== MRPL23 (Uncharacterized protein) in Equus caballus ==

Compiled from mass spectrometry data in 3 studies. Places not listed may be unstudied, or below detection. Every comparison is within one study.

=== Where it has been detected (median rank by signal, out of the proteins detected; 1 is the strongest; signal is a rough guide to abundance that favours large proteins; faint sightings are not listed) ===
• left atrium | rank 1600 of 3100 (3 studies, 1500 to 2600)
• left ventricle | rank 1700 of 3600 (2 studies, 1100 to 2400)
• right ventricle | rank 2100 of 4600 (1 study)
• right atrium | rank 2100 of 3900 (2 studies, 1500 to 2800)